Drosophila melanogaster Pi4KIIIalpha (1-phosphatidylinositol 4-kinase)

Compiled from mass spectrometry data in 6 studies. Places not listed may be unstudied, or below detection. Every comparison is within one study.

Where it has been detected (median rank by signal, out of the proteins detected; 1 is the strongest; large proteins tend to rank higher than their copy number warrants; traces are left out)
• head	#1100 of 5300 (3 studies, 750 to 1600)
• S2R+ cells	#1400 of 4200 (1 study)
• midgut	#1500 of 2400 (1 study)
• larva	#2600 of 5000 (1 study)
• prepupa	#3600 of 6900 (1 study)